# Proteins captured by diarylhalonium probe 3ha versus no probe in mouse liver

Fresh mouse liver pieces were exposed to 30 µM of the clickable diarylhalonium probe 3ha for 1 h, or to buffer with no probe. Probe-tagged proteins were then joined to biotin by click chemistry and isolated on streptavidin beads. These probes are designed to be reduced by oxidoreductases into aryl radicals that covalently label nearby residues, so enrichment over the no-probe control points to proteins the probe has reacted with.

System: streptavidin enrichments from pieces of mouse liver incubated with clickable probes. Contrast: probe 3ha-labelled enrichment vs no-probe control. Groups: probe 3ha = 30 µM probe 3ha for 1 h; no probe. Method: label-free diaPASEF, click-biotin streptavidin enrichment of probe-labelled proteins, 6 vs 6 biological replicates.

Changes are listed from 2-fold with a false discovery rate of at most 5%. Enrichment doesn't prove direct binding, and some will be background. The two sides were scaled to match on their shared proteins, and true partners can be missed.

Of 3519 proteins compared, 20 were enriched.

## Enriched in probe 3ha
Adipocyte plasma membrane-associated protein (Apmap): 5.7×, 6/6 agree; Nicotinamide N-methyltransferase (Nnmt): 4.5×, 6/6 agree; Multifunctional methyltransferase subunit TRM112-like protein (Trmt112): 3.5×, 5/5 agree; Aldehyde dehydrogenase, cytosolic 1 (Aldh1a7): 3.1×, 6/6 agree; Heme oxygenase 2 (Hmox2): 2.7×, 6/6 agree; Carotenoid-cleaving dioxygenase, mitochondrial (Bco2): 2.6×, 6/6 agree; 2-aminomuconic semialdehyde dehydrogenase (Aldh8a1): 2.5×, 6/6 agree; S-adenosylmethionine synthase isoform type-1 (Mat1a): 2.5×, 6/6 agree; Cytochrome P450 2D10 (Cyp2d10): 2.5×, 6/6 agree; Aldehyde dehydrogenase family 3 member A2 (Aldh3a2): 2.5×, 6/6 agree; Sigma non-opioid intracellular receptor 1 (Sigmar1): 2.5×, 6/6 agree; UDP-N-acetylhexosamine pyrophosphorylase-like protein 1 (Uap1l1/Uap1): 2.4×, 6/6 agree; Prenylcysteine oxidase 1 (Pcyox1): 2.3×, 6/6 agree; Sterol 26-hydroxylase, mitochondrial (Cyp27a1): 2.3×, 6/6 agree; Estradiol 17-beta-dehydrogenase 2 (Hsd17b2): 2.2×, 6/6 agree; Cytochrome b5 type B (Cyb5b): 2.2×, 5/6 agree; CDGSH iron-sulfur domain-containing protein 3, mitochondrial (Cisd3): 2.2×, 6/6 agree; Derlin-1 (Derl1): 2.1×, 6/6 agree; Prostaglandin E synthase 2 (Ptges2): 2.1×, 6/6 agree; 24-hydroxycholesterol 7-alpha-hydroxylase (Cyp39a1): 2×, 6/6 agree.

Aldehyde dehydrogenases (ALDH1A7, ALDH8A1, ALDH3A2) are prominent, together with heme oxygenase 2, BCO2, prenylcysteine oxidase, cytochrome b5 type B and the P450s CYP2D10, CYP27A1 and CYP39A1. Several strongly enriched rows are not oxidoreductases, including APMAP, the methyltransferase NNMT, the methyltransferase subunit TRM112 and methionine adenosyltransferase MAT1A. These may reflect labelling by radicals near other cofactor-binding sites or off-target reactivity.